## Olig2, Oligodendrocyte transcription factor 2, Mus musculus

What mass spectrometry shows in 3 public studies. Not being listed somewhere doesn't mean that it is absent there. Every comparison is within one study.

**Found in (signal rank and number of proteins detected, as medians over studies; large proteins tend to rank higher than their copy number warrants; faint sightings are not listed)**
* neural stem cells — no. 2300 of 4000 (1 study)
* spinal cord stem cell cultures — no. 2800 of 4900 (1 study)
* spinal cord neural stem cells — no. 3100 of 5400 (1 study)
* hippocampal neurons — no. 4700 of 8000 (1 study)